Mus musculus Mrps22 (Small ribosomal subunit protein mS22) (entries 1 to 188 of 376)

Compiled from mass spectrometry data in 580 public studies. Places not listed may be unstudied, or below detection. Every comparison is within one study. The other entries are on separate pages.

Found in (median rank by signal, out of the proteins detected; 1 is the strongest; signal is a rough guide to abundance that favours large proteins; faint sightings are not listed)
• KP-1 cells [#350 of 3600 (1 study)]
• hepatoma cells [#760 of 8600 (1 study)]
• colon epithelium (Mus musculus with Citrobacter rodentium) [#660 of 6300 (1 study)]
• N9 microglia [#830 of 6300 (1 study)]
• orthotopic ovarian tumor [#350 of 930 (1 study)]
• cardiomyocytes [#720 of 3900 (2 studies, 490 to 950)]
• NSC-34 cells [#1100 of 6300 (1 study)]
• Neuro-2a cells [#1000 of 5200 (4 studies, 940 to 1400)]
• LLC cells [#1100 of 5500 (1 study)]
• kidney tubules [#1100 of 6100 (2 studies, 980 to 1300)]
• KPK cells [#890 of 3700 (1 study)]
• intestinal epithelial cells [#1300 of 7300 (1 study)]
• Th17 cells [#1200 of 6000 (1 study)]
• B16-F10 cells [#1300 of 7400 (1 study)]
• pancreatic epithelial cells [#1200 of 5400 (1 study)]
• diaphragm [#1300 of 6100 (1 study)]
• lymph node T cells [#1400 of 7000 (1 study)]
• hematopoietic progenitor cells [#1300 of 6600 (1 study)]
• blood progenitor cells [#1500 of 8300 (1 study)]
• small intestine epithelium [#1100 of 4200 (2 studies)]
• colon epithelial cells [#1200 of 4700 (5 studies, 820 to 2200)]
• IMG microglial cells [#1500 of 7700 (2 studies)]
• fibroblasts [#1400 of 6400 (2 studies, 1300 to 1400)]
• adipose tissue [#1400 of 6500 (1 study)]
• J774A.1 cells [#1400 of 5900 (1 study)]
• right ventricle [#1200 of 4800 (4 studies, 1200 to 1300)]
• left ventricle [#1200 of 4700 (6 studies, 1000 to 1400)]
• pancreatic cancer organoids [#1300 of 5100 (1 study)]
• B16 cells [#1300 of 5600 (1 study)]
• small intestine [#1400 of 6000 (2 studies)]
• cortical neurons [#1400 of 5800 (6 studies, 870 to 3300)]
• immortalized macrophages [#1100 of 3400 (2 studies)]
• heart left ventricle [#1200 of 4200 (5 studies, 1000 to 1400)]
• muscle-tendon junction [#1100 of 3400 (1 study)]
• skeletal muscle fibers [#810 of 1800 (1 study)]
• activated CD4+ T cells [#1300 of 4600 (2 studies, 1000 to 1600)]
• ML-1 cells [#1600 of 7000 (1 study)]
• small cell lung cancer cells [#1500 of 5700 (1 study)]
• immortalized bone marrow-derived macrophages [#1300 of 4400 (5 studies, 950 to 2300)]
• somites [#1700 of 7500 (1 study)]
• MEF cells [#1400 of 5100 (1 study)]
• kidney [#1400 of 5200 (24 studies, middle half 1300 to 2100)]
• brown adipose tissue [#1200 of 3800 (12 studies, middle half 1000 to 1500)]
• CGR8 cells [#1600 of 6000 (1 study)]
• Hoxb8 progenitor cells [#1400 of 4800 (1 study)]
• BMA3.1A7 cells [#1500 of 5500 (1 study)]
• left atrium [#1500 of 5300 (2 studies)]
• mIMCD-3 cells [#1500 of 5100 (2 studies, 1200 to 1700)]
• spinal cord neural stem cells [#1500 of 5400 (1 study)]
• kidney medullary cells [#1300 of 4200 (1 study)]
• muscle satellite cells [#1100 of 2700 (1 study)]
• LM3 cells [#1600 of 5800 (1 study)]
• posterior presomitic mesoderm [#1800 of 7400 (1 study)]
• reprogrammed hepatocytes [#1300 of 3800 (1 study)]
• anterior presomitic mesoderm [#1800 of 7500 (1 study)]
• pancreatic cancer cells [#1800 of 7100 (1 study)]
• colon (Mus musculus with Citrobacter rodentium) [#1500 of 4700 (1 study)]
• intestinal organoids [#1400 of 4600 (3 studies, 1000 to 1500)]
• heart [#1300 of 3700 (31 studies, middle half 910 to 1500)]
• intestinal crypts [#1300 of 3800 (2 studies, 720 to 1900)]
• mini-oocytes [#1700 of 6000 (1 study)]
• embryo head [#1900 of 7400 (1 study)]
• CD8+ T cells [#1800 of 6600 (13 studies, middle half 1400 to 2100)]
• Ba/F3 cells [#1500 of 4900 (3 studies, 1400 to 1700)]
• gastric epithelial cells [#1400 of 4400 (1 study)]
• neuroblastoma tumor [#2000 of 8200 (2 studies, 1900 to 2100)]
• activated splenocytes [#1600 of 5000 (1 study)]
• BV-2 cells [#1700 of 6100 (4 studies, 1500 to 2300)]
• right atrium [#1700 of 5500 (2 studies, 1600 to 1800)]
• primary myoblasts [#1600 of 5000 (2 studies, 890 to 2300)]
• Y1 cells [#1300 of 3400 (1 study)]
• mixed forebrain culture [#1300 of 3300 (1 study)]
• heart infarct border zone [#1200 of 2900 (1 study)]
• primary neurons [#2200 of 9200 (1 study)]
• soleus muscle [#1600 of 4800 (5 studies, 1300 to 2100)]
• spinal cord stem cell cultures [#1600 of 4900 (1 study)]
• RAW264.7 cells [#1700 of 5100 (4 studies, 1400 to 1800)]
• embryonic fibroblasts [#1700 of 5500 (23 studies, middle half 1500 to 2300)]
• thymus [#2100 of 7800 (3 studies, 1700 to 2600)]
• lung adenocarcinoma cells [#1800 of 5500 (1 study)]
• gastruloids [#1700 of 5000 (1 study)]
• colon absorptive progenitor cells [#980 of 1600 (1 study)]
• ovary [#2000 of 6900 (2 studies, 1800 to 2300)]
• cortical cultures [#1600 of 4200 (1 study)]
• preCFU-E bone marrow progenitors [#1600 of 4400 (1 study)]
• tenocytes [#1900 of 6200 (1 study)]
• cortical cultures (Mus musculus with Human alphaherpesvirus 1) [#1600 of 4100 (1 study)]
• NIH-3T3 cells [#1700 of 4900 (7 studies, 1500 to 2900)]
• iKras PDAC cells [#1800 of 5100 (1 study)]
• intestine [#2200 of 7600 (3 studies, 1500 to 2300)]
• primary hepatocytes [#1800 of 4900 (2 studies, 1300 to 2200)]
• C2C12 myotubes [#1500 of 3600 (3 studies, 1000 to 1800)]
• large intestine [#2100 of 7300 (1 study)]
• activated B cells [#2200 of 7800 (2 studies, 1700 to 2800)]
• colon crypt stem cells [#1000 of 1600 (1 study)]
• blastocyst [#1700 of 4400 (3 studies, 1600 to 2100)]
• cortical projection neurons [#960 of 1400 (1 study)]
• Purkinje cells [#1300 of 2600 (1 study)]
• cortical astrocytes [#2100 of 6500 (1 study)]
• astrocytes [#2100 of 6800 (2 studies, 1900 to 2400)]
• Hepa 1-6 cells [#2000 of 6100 (2 studies, 1300 to 2700)]
• hippocampal neurons [#2200 of 7300 (2 studies, 1900 to 2500)]
• embryonic stem cells [#1800 of 5000 (24 studies, middle half 1600 to 2200)]
• muscle stem cells [#2100 of 6900 (1 study)]
• jejunum [#2100 of 6700 (2 studies, 1800 to 2400)]
• AML cells [#1900 of 5600 (1 study)]
• cultured hippocampal neurons [#1700 of 4400 (1 study)]
• liver [#1900 of 5100 (76 studies, middle half 1500 to 2200)]
• hepatocytes [#1600 of 3900 (5 studies, 730 to 2000)]
• CLU177 cells [#1700 of 4100 (1 study)]
• spermatogonia [#2100 of 5900 (2 studies, 1800 to 2300)]
• colon enterocytes [#1000 of 1500 (1 study)]
• C2C12 cells [#2100 of 6100 (2 studies, 1600 to 2600)]
• osteoclasts [#1600 of 3400 (1 study)]
• thalamus [#2600 of 8800 (1 study)]
• liver-recruited macrophages [#1900 of 4600 (1 study)]
• Pfa1 embryonic fibroblasts [#1500 of 2800 (1 study)]
• pancreas [#2500 of 7400 (2 studies, 1400 to 3600)]
• T-cell blasts [#1900 of 4100 (1 study)]
• MutuDC cells [#2300 of 6400 (1 study)]
• lung fibroblasts [#2500 of 7100 (1 study)]
• RIL-175 cells [#1300 of 1900 (1 study)]
• Pfa1 cells [#1900 of 4100 (1 study)]
• B cells [#2400 of 6800 (2 studies, 1700 to 3100)]
• Hoxb8-derived macrophages [#2100 of 5100 (2 studies, 1900 to 2300)]
• cytotoxic T cells [#2400 of 6600 (5 studies, 1500 to 2700)]
• gonadal adipose tissue [#2400 of 6400 (1 study)]
• spermatocytes [#2500 of 7000 (1 study)]
• CD4+ T cells [#2500 of 7100 (7 studies, 1800 to 3100)]
• pluripotent stem cells [#2500 of 7000 (1 study)]
• marginal zone B cells [#2100 of 4900 (1 study)]
• splenic marginal zone B cells [#2100 of 4900 (1 study)]
• head [#2300 of 5800 (1 study)]
• pre-B cells [#1700 of 3100 (1 study)]
• forebrain excitatory neurons [#2100 of 4700 (1 study)]
• skeletal muscle [#1900 of 3800 (9 studies, middle half 1300 to 2400)]
• Th2 cells [#2600 of 7200 (2 studies, 2500 to 2700)]
• preosteoclasts [#2300 of 5600 (1 study)]
• colon [#2500 of 6100 (6 studies, 2100 to 3100)]
• tibialis anterior muscle [#1700 of 3000 (1 study)]
• bone marrow inflammatory monocytes [#2600 of 6700 (1 study)]
• neural stem cells [#2000 of 4000 (3 studies, 1600 to 2400)]
• spleen [#2700 of 7500 (9 studies, middle half 2600 to 2800)]
• spleen B cells [#2400 of 5900 (2 studies, 2300 to 2600)]
• GT1-7 cells [#2000 of 3700 (1 study)]
• bone marrow-derived macrophages [#2500 of 6100 (9 studies, middle half 1900 to 3000)]
• γδT17 cells [#2500 of 6100 (1 study)]
• retinal progenitor cells [#2200 of 4700 (1 study)]
• embryo [#2500 of 5700 (1 study)]
• lymph node fibroblastic reticular cells [#1700 of 2800 (1 study)]
• bone marrow [#2800 of 7600 (2 studies, 2500 to 3200)]
• neural retina [#2400 of 5300 (1 study)]
• macrophages [#2400 of 5500 (2 studies, 2200 to 2600)]
• dorsal root ganglion [#2900 of 7900 (3 studies, 1200 to 3100)]
• AML12 cells [#2100 of 4100 (3 studies, 2100 to 2200)]
• cerebral cortex [#2600 of 6300 (11 studies, middle half 2300 to 2900)]
• cardiac outflow tract [#2600 of 6200 (1 study)]
• T cells [#2600 of 6100 (3 studies, 2400 to 2900)]
• stomach [#2900 of 7700 (3 studies, 2300 to 3300)]
• glomerulus [#2400 of 5100 (4 studies, 1200 to 2800)]
• RAW264.7 cells (Mus musculus with Streptococcus suis) [#1800 of 2800 (1 study)]
• brain [#2600 of 5800 (33 studies, middle half 2300 to 3100)]
• cortical neurons (Mus musculus with West Nile virus) [#2300 of 4800 (1 study)]
• prefrontal cortex [#2700 of 6200 (3 studies, 2300 to 2800)]
• epididymal white adipose tissue [#2500 of 5500 (4 studies, 1900 to 3500)]
• naive CD4+ T cells [#2300 of 4500 (1 study)]
• hippocampus [#2500 of 5300 (21 studies, middle half 1900 to 3000)]
• cerebellum [#2800 of 6600 (5 studies, 2100 to 4100)]
• subcutaneous adipose tissue [#2800 of 6200 (2 studies, 2300 to 3200)]
• gastrocnemius muscle [#2200 of 4100 (3 studies, 1600 to 2300)]
• full-grown oocytes [#2200 of 3800 (2 studies, 2000 to 2300)]
• circle of Willis [#2200 of 4000 (1 study)]
• E0771 cells [#2800 of 6000 (1 study)]
• ventral tegmental area [#2000 of 3200 (1 study)]
• hippocampal CA pyramidal cell layer [#2200 of 3800 (1 study)]
• spinal cord macrophages [#3300 of 8400 (1 study)]
• inhibitory forebrain neurons [#2200 of 3800 (1 study)]
• visceral adipose tissue [#2900 of 6300 (2 studies, 2200 to 3500)]
• preMegE bone marrow progenitors [#2400 of 4200 (1 study)]
• muscle [#2100 of 3500 (2 studies, 2000 to 2300)]
• aorta [#2500 of 4800 (1 study)]
• splenic red pulp macrophages [#2900 of 6400 (1 study)]
• tendon [#2200 of 3600 (1 study)]
• forearm bone [#3000 of 6400 (1 study)]
• podocytes [#3200 of 7400 (1 study)]
• bone marrow pro/pre-B cells [#2400 of 4200 (1 study)]
• Hoxb8-derived neutrophils [#2300 of 3900 (1 study)]
• femur [#2900 of 6200 (1 study)]